## Homo sapiens PPP2R2A – Serine/threonine-protein phosphatase 2A 55 kDa regulatory subunit B alpha isoform (entries 1 to 239 of 956)

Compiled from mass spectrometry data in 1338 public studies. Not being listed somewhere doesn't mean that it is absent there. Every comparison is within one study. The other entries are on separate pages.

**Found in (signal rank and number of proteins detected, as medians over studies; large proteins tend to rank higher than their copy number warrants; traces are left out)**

- Flp-In T-REx 293 cells: #370 of 8300 (1 study)
- LNCaP AI cells: #420 of 6700 (1 study)
- HEK293 Flp-In cells: #570 of 8400 (1 study)
- intestinal epithelial cell monolayers: #470 of 5500 (1 study)
- bronchial epithelial cells (Homo sapiens with Severe acute respiratory syndrome-related coronavirus): #470 of 5400 (1 study)
- T-REx-293 cells: #550 of 7100 (2 studies, 450 to 640)
- bronchial epithelial cells (Homo sapiens with Severe acute respiratory syndrome coronavirus 2): #480 of 5400 (1 study)
- Flp-In 293 cells: #610 of 7700 (1 study)
- Ewing sarcoma cells: #600 of 7300 (1 study)
- Ewing sarcoma xenograft tumors (Homo sapiens with Mus musculus): #520 of 5600 (1 study)
- patient-derived tumoroids: #590 of 6600 (1 study)
- organotypic epidermis: #620 of 6700 (1 study)
- lymphoma cell lines: #810 of 9100 (1 study)
- premotor cortex: #520 of 3700 (1 study)
- OPM-2 cells: #780 of 8100 (1 study)
- A549-hACE2 cells (Homo sapiens with Severe acute respiratory syndrome coronavirus 2): #730 of 6700 (1 study)
- NT2-D1 cells: #630 of 4800 (1 study)
- BT-549 cells: #700 of 5900 (4 studies, 630 to 1200)
- mammary epithelial and breast cancer cell lines: #600 of 4300 (1 study)
- testis: #580 of 3900 (2 studies, 300 to 850)
- 92-1 cells: #500 of 2900 (1 study)
- lentoid bodies: #870 of 8700 (1 study)
- choroid plexus organoids: #740 of 6300 (1 study)
- A549-hACE2 cells: #770 of 6700 (1 study)
- mural thrombus: #390 of 1700 (1 study)
- RC-K8 cells: #830 of 7800 (1 study)
- HEK293A cells: #630 of 4400 (1 study)
- NCI-H929 cells: #880 of 8500 (1 study)
- frontal cortex: #570 of 3500 (6 studies, 440 to 950)
- hTERT RPE-1 cells: #810 of 7100 (3 studies, 800 to 1800)
- OCI cells: #520 of 2900 (1 study)
- THP-1 cells (Homo sapiens with Semliki Forest virus): #680 of 4900 (1 study)
- enteroids: #770 of 6300 (1 study)
- substantia nigra: #550 of 3200 (4 studies, 440 to 820)
- iPSC-derived astrocytes (Homo sapiens with JC polyomavirus): #850 of 7600 (1 study)
- internal thoracic artery endothelial cells: #540 of 3000 (1 study)
- skin organoid epidermis: #830 of 7100 (1 study)
- stem cell-derived cerebral organoids: #740 of 5600 (1 study)
- endothelial cells: #660 of 4300 (1 study)
- LNCaP cells: #710 of 5000 (8 studies, middle half 510 to 970)
- N/TERT keratinocytes: #700 of 4700 (1 study)
- QBI-293 cells: #850 of 7000 (1 study)
- prostate tumor xenograft: #400 of 1500 (1 study)
- Jurkat cells: #800 of 5900 (16 studies, middle half 710 to 1100)
- SCC13 cells: #690 of 4400 (1 study)
- WM239A cells: #890 of 7200 (1 study)
- HFFF2 cells (Homo sapiens with Human betaherpesvirus 5): #880 of 6800 (1 study)
- aortic endothelial cells: #840 of 6100 (2 studies, 570 to 1100)
- sensorimotor cortex: #610 of 3200 (1 study)
- OECM-1 cells: #880 of 6700 (1 study)
- low-grade serous ovarian cancer cells: #630 of 3400 (1 study)
- SK-N-BE(2) cells (Homo sapiens with Human alphaherpesvirus 3): #820 of 5600 (1 study)
- cultured cancer cells: #1000 of 8300 (1 study)
- middle temporal gyrus: #630 of 3200 (1 study)
- lymphoblastoid cells: #660 of 3600 (2 studies, 650 to 680)
- differentiated neural progenitor cells: #860 of 5900 (1 study)
- PSN1 cells: #1000 of 8900 (1 study)
- MFM223 and MDA-MB-231 cells: #940 of 6900 (1 study)
- MDA-MB-415 cells: #720 of 4000 (1 study)
- NALM-6 cells: #1000 of 8100 (1 study)
- neuroblastoma cells: #540 of 2300 (2 studies, 520 to 570)
- LM3 cells: #820 of 5300 (1 study)
- cortical organoids: #790 of 4900 (4 studies, 700 to 1300)
- SeAx cells: #670 of 3500 (1 study)
- iPSC-derived podocytes: #670 of 3400 (1 study)
- THP-1 macrophages: #790 of 4800 (9 studies, middle half 730 to 910)
- high-grade glioma: #680 of 3500 (2 studies, 400 to 950)
- OKF6/TERT1 cells: #750 of 4100 (1 study)
- HFFF-TERT fibroblasts (Homo sapiens with human cytomegalovirus): #880 of 5800 (1 study)
- liver sinusoidal endothelial cells: #960 of 6800 (1 study)
- blood outgrowth endothelial cells: #1100 of 8300 (1 study)
- olfactory bulb: #610 of 2700 (1 study)
- cardiac endothelial cells: #1100 of 8400 (1 study)
- HT-1080 cells: #830 of 5000 (5 studies, 660 to 1800)
- GAMG cells: #980 of 7000 (2 studies, 850 to 1100)
- HEK293 cells: #880 of 5500 (51 studies, middle half 610 to 1300)
- UMRC-2 cells: #580 of 2400 (1 study)
- SK-MEL-147 cells: #1100 of 8000 (1 study)
- SW1990 cells: #990 of 7000 (1 study)
- SW1463 cells: #1100 of 8600 (1 study)
- EA.hy926 cells: #1100 of 7900 (2 studies, 990 to 1100)
- Ramos cells: #800 of 4500 (5 studies, 710 to 1300)
- induced pluripotent stem cells: #1000 of 7000 (20 studies, middle half 970 to 1200)
- LUHMES cells: #830 of 4700 (2 studies, 540 to 1100)
- cultured adipocytes: #940 of 6000 (1 study)
- lung endothelial cells: #1100 of 8500 (1 study)
- BT40 cells: #820 of 4600 (1 study)
- MIA PaCa-2 cells: #870 of 5200 (12 studies, middle half 740 to 1000)
- MOLM-13 cells: #840 of 4800 (4 studies, 460 to 970)
- trophectoderm-like cells: #1100 of 8600 (1 study)
- MM.1S cells: #920 of 5600 (8 studies, middle half 820 to 1100)
- DLD-1 cells: #800 of 4200 (8 studies, middle half 740 to 880)
- HGEK-16 gingival keratinocytes (Homo sapiens with Aggregatibacter aphrophilus): #710 of 3300 (1 study)
- memory T cells: #920 of 5500 (1 study)
- HPAF-II cells: #760 of 3800 (2 studies, 670 to 860)
- fibroblasts (Homo sapiens with human cytomegalovirus): #1000 of 6600 (1 study)
- urothelial tumoroids: #770 of 3800 (1 study)
- intestinal organoid monolayers (Homo sapiens with microbial community): #990 of 6300 (1 study)
- pluripotent stem cells: #940 of 5600 (1 study)
- kidney endothelial cells: #1200 of 8500 (1 study)
- urothelial cells: #1100 of 7500 (1 study)
- embryoid bodies: #1100 of 7200 (1 study)
- prefrontal cortex: #900 of 5100 (2 studies, 820 to 980)
- brain endothelial cells: #1200 of 8500 (1 study)
- urothelial cells (Homo sapiens with BK polyomavirus): #1100 of 7500 (1 study)
- SK-N-BE(2) cells: #1000 of 6600 (2 studies, 910 to 1100)
- endothelial colony forming cells: #1200 of 8300 (1 study)
- RD cells (Homo sapiens with Enterovirus A71): #650 of 2600 (1 study)
- MEL202 R625G-DEG cells: #1100 of 7900 (1 study)
- KM12SM cells: #1000 of 6700 (1 study)
- nasal epithelium ALI culture (Homo sapiens with Severe acute respiratory syndrome coronavirus 2): #840 of 4300 (1 study)
- RKO cells: #950 of 5600 (8 studies, middle half 840 to 1200)
- MO3.13 cells: #610 of 2200 (2 studies, 570 to 650)
- prostate cancer organoids: #1100 of 7100 (1 study)
- liver endothelial cells: #1200 of 8400 (1 study)
- coronary artery endothelial cells: #800 of 3900 (4 studies, 540 to 1200)
- right ventricle myocardium: #660 of 2600 (1 study)
- 1321N1 cells: #1300 of 11000 (1 study)
- SK-MEL-2 cells: #1200 of 8000 (1 study)
- entorhinal cortex: #890 of 4800 (1 study)
- tear fluid: #670 of 2700 (6 studies, 490 to 870)
- UM-UC-3 cells: #830 of 4100 (2 studies, 670 to 990)
- bronchial epithelial cells: #780 of 3600 (2 studies, 560 to 1000)
- 22Rv1 cells: #930 of 5200 (7 studies, 770 to 2400)
- cerebral cortex: #960 of 5500 (5 studies, 600 to 1200)
- femoral artery: #790 of 3600 (1 study)
- HGEK-16 gingival keratinocytes (Homo sapiens with Aggregatibacter actinomycetemcomitans): #750 of 3300 (1 study)
- H4 neuroglioma cells: #770 of 3500 (1 study)
- H441 cells: #1100 of 7600 (3 studies, 880 to 1500)
- CA1 region of hippocampus: #960 of 5300 (1 study)
- cerebral organoids: #1000 of 6100 (7 studies, 590 to 1700)
- HUVEC: #1000 of 6000 (7 studies, 780 to 1300)
- A673 cells: #1000 of 5900 (2 studies, 570 to 1500)
- nasal epithelium ALI culture: #870 of 4300 (1 study)
- brain: #910 of 4700 (5 studies, 780 to 1400)
- stratum corneum: #790 of 3500 (1 study)
- MV4-11 cells: #1100 of 6300 (6 studies, 960 to 2400)
- NCH82 cells: #680 of 2600 (1 study)
- LS1034 cells: #1200 of 7900 (1 study)
- SW480 and SW620 cells: #810 of 3700 (1 study)
- SIG-M5 cells: #1000 of 5800 (1 study)
- EOL-1 cells: #1000 of 5900 (1 study)
- OCI-AML2 cells: #970 of 5200 (2 studies, 920 to 1000)
- IMR-90 cells: #1200 of 7500 (1 study)
- MOLT-4 cells: #1000 of 5600 (2 studies)
- midbrain organoids: #890 of 4400 (2 studies, 530 to 1300)
- brainstem: #860 of 4000 (1 study)
- OE19 cells: #770 of 3200 (1 study)
- peripheral blood mononuclear cells: #1000 of 5900 (5 studies, 970 to 2500)
- HGEK-16 gingival keratinocytes (Homo sapiens with Aggregatibacter aphrophilus with Aggregatibacter actinomycetemcomitans): #780 of 3300 (1 study)
- U2OS cells: #1000 of 5900 (16 studies, middle half 950 to 1800)
- K562 cells: #1000 of 5900 (23 studies, middle half 730 to 1300)
- H9 embryonic stem cells: #920 of 4600 (1 study)
- perirhinal cortex: #960 of 4900 (1 study)
- naive T cells: #1000 of 5400 (1 study)
- RS4;11 cells: #1000 of 5800 (1 study)
- iPSC-derived neurons: #1100 of 6800 (6 studies, 880 to 2500)
- left ventricle: #980 of 5000 (5 studies, 920 to 1700)
- cortical neurons: #640 of 2200 (1 study)
- SK-N-BE(2)-C cells: #950 of 4700 (1 study)
- IGROV1 cells: #1000 of 5200 (1 study)
- neural progenitor cells: #1200 of 7300 (3 studies, 660 to 1200)
- THP-1 cells: #920 of 4400 (17 studies, middle half 870 to 1600)
- NLF cells: #830 of 3600 (1 study)
- CHP-212 cells: #610 of 1900 (1 study)
- HAP1 cells: #1200 of 7100 (11 studies, middle half 960 to 1500)
- JJN-3 cells: #1300 of 8400 (1 study)
- MNT-1 cells: #1100 of 5800 (2 studies, 570 to 1600)
- brain microvascular endothelial cells: #980 of 4900 (5 studies, 780 to 1000)
- glioblastoma tumor: #790 of 3100 (1 study)
- U1 cells (Homo sapiens with Human immunodeficiency virus 1): #1100 of 6400 (1 study)
- 143B cells: #950 of 4500 (1 study)
- SW480 cells: #1200 of 6900 (7 studies, 620 to 3300)
- T-ALL cells: #980 of 4800 (2 studies, 820 to 1100)
- MEG-01 cells: #1200 of 7300 (2 studies, 1200 to 1300)
- dorsolateral prefrontal cortex: #760 of 2800 (1 study)
- AGS cells: #1000 of 5300 (3 studies, 1000 to 1400)
- cholangiocytes: #1200 of 7500 (1 study)
- T24 cells: #1100 of 6100 (2 studies)
- kidney tubulointerstitium: #1200 of 6800 (1 study)
- olfactory mucosa: #820 of 3300 (1 study)
- urothelial tumor cells: #870 of 3700 (1 study)
- OCI-AML3 cells: #940 of 4300 (3 studies, 830 to 990)
- RD cells: #1300 of 7700 (2 studies, 1000 to 1500)
- OCI-AML5 cells: #1100 of 5900 (1 study)
- neural stem cells: #1300 of 8400 (2 studies, 920 to 1700)
- left ventricle myocardium: #750 of 2700 (2 studies, 660 to 850)
- A549 cells (Homo sapiens with Influenza A virus): #1200 of 7100 (4 studies, 1100 to 2600)
- GSC456 glioblastoma stem cells: #1200 of 7000 (1 study)
- SUM159PT cells: #1100 of 5600 (5 studies, 680 to 2000)
- jejunal enteroids: #1200 of 6700 (1 study)
- motor cortex: #800 of 3000 (1 study)
- glioblastoma stem cells: #840 of 3400 (1 study)
- AsPC-1 cells: #920 of 4000 (3 studies, 910 to 1100)
- GP2d cells: #1100 of 6200 (1 study)
- bone marrow plasma cells: #1000 of 4900 (2 studies, 670 to 1400)
- Huh7 cells: #1200 of 7200 (11 studies, middle half 1100 to 2200)
- pancreatic cancer cells: #1200 of 7000 (2 studies, 620 to 1800)
- HEL cells: #1100 of 5500 (1 study)
- kidney tubular epithelial cells: #1400 of 9200 (1 study)
- temporal cortex: #1000 of 4800 (2 studies, 900 to 1100)
- BJ fibroblasts: #730 of 2500 (1 study)
- colon cancer cells: #1200 of 6100 (1 study)
- BLM cells: #1300 of 7700 (1 study)
- UPMD2 cells: #830 of 3200 (1 study)
- dermal lymphatic endothelial cells: #1000 of 4600 (1 study)
- pancreatic stellate cells: #960 of 4200 (1 study)
- HFFF-TERT fibroblasts (Homo sapiens with Human betaherpesvirus 5): #1200 of 7000 (2 studies, 1100 to 1400)
- SW620 cells: #1200 of 6500 (5 studies, 1000 to 1700)
- cardiac organoids: #1100 of 5200 (2 studies, 1000 to 1100)
- pancreatic duct-like organoids: #1100 of 5200 (2 studies)
- PC-3 and PC-3M cells: #760 of 2600 (1 study)
- colorectal cancer organoids: #1000 of 4600 (4 studies, 600 to 1800)
- MCF7-TR cells: #840 of 3100 (1 study)
- tumor pericytes: #1100 of 5600 (1 study)
- SCaBER cells: #1100 of 5400 (1 study)
- LPS141 cells: #1400 of 8200 (1 study)
- SEM cells: #1400 of 8100 (1 study)
- LX-2 cells: #1300 of 7300 (2 studies, 900 to 1700)
- fibroblasts (Homo sapiens with Human betaherpesvirus 5): #1200 of 6900 (1 study)
- iPSC-derived neural stem cells (Homo sapiens with Dengue virus): #580 of 1500 (1 study)
- HEK293T cells: #1100 of 5400 (43 studies, middle half 900 to 1500)
- umbilical vein endothelial cells: #970 of 4100 (6 studies, 610 to 1200)
- temporal lobe: #930 of 3800 (1 study)
- NCI-H838 cells: #850 of 3100 (1 study)
- iPSC-derived cardiomyocyte differentiation culture: #1000 of 4400 (1 study)
- iPSC-derived cardiac cells: #1300 of 6800 (1 study)
- 293T cells: #1100 of 5400 (2 studies, 880 to 1400)
- HFFF2 cells: #1200 of 6700 (1 study)
- epidermis: #660 of 1900 (3 studies, 450 to 1500)
- NBL-S cells: #950 of 3900 (1 study)
- luminal progenitor cells: #1200 of 5800 (1 study)
- pluripotent stem cell-derived neurons: #980 of 4100 (1 study)
- MCF10A cells: #1000 of 4500 (10 studies, middle half 980 to 1100)
- SH-SY5Y cells: #1300 of 7300 (14 studies, middle half 970 to 1800)
- HPNE cells: #1100 of 4900 (1 study)
- Expi293F cells: #900 of 3400 (1 study)
- SK-HEP-1 cells: #930 of 3600 (1 study)
- HBEC3-KT cells: #1000 of 4600 (1 study)